**Ckap2l (Cytoskeleton-associated protein 2-like), Mus musculus**

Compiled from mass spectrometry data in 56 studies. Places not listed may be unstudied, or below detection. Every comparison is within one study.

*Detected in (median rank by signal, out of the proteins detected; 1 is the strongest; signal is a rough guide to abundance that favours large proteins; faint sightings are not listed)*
  lymph node T cells	no. 2800 of 7000 (1 study)
  MH22a cells	no. 2800 of 6300 (1 study)
  ML-1 cells	no. 3000 of 7000 (1 study)
  muscle stem cells	no. 3100 of 6900 (1 study)
  induced regulatory T cells	no. 2400 of 3800 (1 study)
  Th2 cells	no. 3300 of 7100 (1 study)
  KPK cells	no. 2500 of 3700 (1 study)
  KP-1 cells	no. 2500 of 3600 (1 study)
  spermatocytes	no. 3400 of 7000 (1 study)
  CGR8 cells	no. 3200 of 6000 (1 study)
  E0771 cells	no. 3800 of 6000 (1 study)
  MutuDC cells	no. 3900 of 6400 (1 study)
  embryonic stem cells	no. 4200 of 7200 (4 studies, 840 to 5000)
  NIH-3T3 cells	no. 3800 of 5700 (1 study)
  lung adenocarcinoma cells	no. 3700 of 5500 (1 study)
  CD8+ T cells	no. 4300 of 7300 (4 studies, 3700 to 5200)
  B cells	no. 4400 of 7500 (1 study)
  Neuro-2a cells	no. 4400 of 7200 (2 studies, 4200 to 4600)
  B16-F10 cells	no. 4500 of 7400 (1 study)
  round spermatids	no. 4400 of 7000 (1 study)
  bone marrow inflammatory monocytes	no. 4300 of 6700 (1 study)
  embryonic fibroblasts	no. 4300 of 6800 (6 studies, 3100 to 5200)
  T cells	no. 4600 of 7400 (1 study)
  cytotoxic T cells	no. 4400 of 6600 (1 study)
  somites	no. 4900 of 7800 (1 study)
  bone marrow-derived macrophages	no. 5100 of 7800 (1 study)
  posterior presomitic mesoderm	no. 5000 of 7400 (1 study)
  spermatogonia	no. 5000 of 7300 (1 study)
  anterior presomitic mesoderm	no. 5200 of 7500 (1 study)
  blood progenitor cells	no. 5700 of 8300 (1 study)
  testis	no. 5900 of 8600 (1 study)

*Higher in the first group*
  anti-CD40 + IL-4 (40 h) vs naive — B cells purified from lymph nodes of adult C57BL/6 mice — quantified only in CD40 + IL-4 (n=3)
  anti-IgM (40 h) vs naive — B cells purified from lymph nodes of adult C57BL/6 mice — quantified only in IgM (n=3)
  anti-IgM + anti-CD40 (40 h) vs naive — B cells purified from lymph nodes of adult C57BL/6 mice — quantified only in IgM + CD40 (n=3)
  anti-IgM + anti-CD40 + IL-4 (40 h) vs naive — B cells purified from lymph nodes of adult C57BL/6 mice — quantified only in IgM + CD40 + IL-4 (n=3)
  anti-IgM + IL-4 (40 h) vs naive — B cells purified from lymph nodes of adult C57BL/6 mice — quantified only in IgM + IL-4 (n=3)
  Acly shRNA knockdown vs control — mouse C3H10T1/2 cells — 1.7x (n=3)
  late G1 (high phospho-Rb) vs G0/early G1 (low phospho-Rb) — activated OT-1 CD8 T cells expanded in culture from mouse lymph nodes, fixed and sorted by cell cycle phase — 2.2x (n=3)
  S phase vs late G1 phase — activated OT-1 CD8 T cells expanded in culture from mouse lymph nodes, fixed and sorted by cell cycle phase — 4.1x (n=3)
  G2 and M phase vs late G1 phase — activated OT-1 CD8 T cells expanded in culture from mouse lymph nodes, fixed and sorted by cell cycle phase — 6.2x (n=3)
  CD3/CD28 stimulation for 48 h vs not stimulated, Foxk1 knockout — CD8+ T cells from wild-type mice — quantified only in KO 48 h (n=4)
  Clpp knockout vs control, both with non-targeting siRNA — immortalized mouse embryonic fibroblasts — quantified only in CLPP KO (n=3)
  epiblast-like cells (48 h differentiation) vs naive embryonic stem cells, both wild type — epiblast-like cells differentiated for 48 h from mouse J1 embryonic stem cells vs naive mouse J1 embryonic stem cells cultured in 2i/LIF — 1.6x (n=3)
  6-AN/Cys@ZIF-8 (24 h) vs untreated — mouse Hepa1-6 hepatoma cells — 1.8x (n=4)
  LPS (6 h) vs untreated — immortalized mouse macrophages (wild type) — 2.7x (n=3)
  wild-type Citrobacter rodentium infection vs uninfected — intestinal epithelial cells isolated from the colon of mice — 3x (n=2)
  G2 and M phase vs G1 phase — mouse NIH3T3 fibroblasts, fixed and sorted by cell cycle phase — quantified only in 3T3 G2M (n=4)
  hypoxia vs normoxia, wild type — murine T cells — 1.6x (n=4)

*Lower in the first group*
  Eif4a1 knockout vs wild type — splenic B cells from Cd23-cre mice activated for 24 h on CD40L-expressing feeder cells with IL-4 — quantified only in Control (n=3)
  rapamycin vs no rapamycin, both with anti-IgM + anti-CD40 + IL-4 — primary B cells from mouse lymph nodes, activated in culture — quantified only in IgM+CD40+IL-4 (n=3)
  TLR9 ligand added vs none, in wild-type B cells stimulated with anti-IgM and anti-CD40 — splenic CD23+ B cells from mice, purified and stimulated in vitro — 1.4x (n=4)
  TLR9 ligand added vs none, in Rock1 knockout B cells stimulated with anti-IgM and anti-CD40 — splenic CD23+ B cells from mice, purified and stimulated in vitro — 1.6x (n=4)
  adenine-induced chronic kidney disease vs control diet, both vehicle-treated — tibial bone marrow of adult male C57BL/6JCrl mice — 1.7x (n=5)
  IgE and IL-4 vs untreated — cultured primary mouse mast cells — 1.6x (n=4)
  IgE, IL-4 and IL-33 vs untreated — cultured primary mouse mast cells — 1.7x (n=4)
  round spermatids vs late diplotene spermatocytes — sorted male germ cells from mouse testis — 2.7x (n=3)
  early pachytene vs zygotene spermatocytes — sorted male germ cells from mouse testis — 2.2x (n=3)
  IL-1β and IL-23 (psoriatic) vs IL-7 alone (homeostatic) — in vitro-expanded IL-17-producing γδ T cells from mouse lymph nodes — 1.7x (n=12)

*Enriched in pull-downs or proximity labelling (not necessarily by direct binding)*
  flow-sorted mitotic chromosomes vs mitotic lysate pellet — mitotic lysate pellet of metaphase-arrested mouse E14Tg2a embryonic stem cells — 4.1x (n=3)
  cilia-targeted BioID2 vs BioID2 alone, both wild type — streptavidin pull-downs from biotin-labelled mouse IMCD3 cells — 2.4x (n=6, technical repeats)
  Biotin-pd7SK pull-down vs scrambled Biotin-scr control — streptavidin pull-downs with biotinylated RNA oligonucleotides from lysate of mouse NSC-34 cells — quantified only in 7SK pull-down (n=3)

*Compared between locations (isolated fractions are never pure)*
  nucleus vs cytosol — mouse neural stem cells — 1.9x lower (n=4)

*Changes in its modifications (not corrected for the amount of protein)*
  T391 phosphorylation (Q7TS74): etoposide (0.5 µM, 4 h) vs untreated — mouse embryonic stem cells grown in SILAC medium — 2.2x lower (n=2)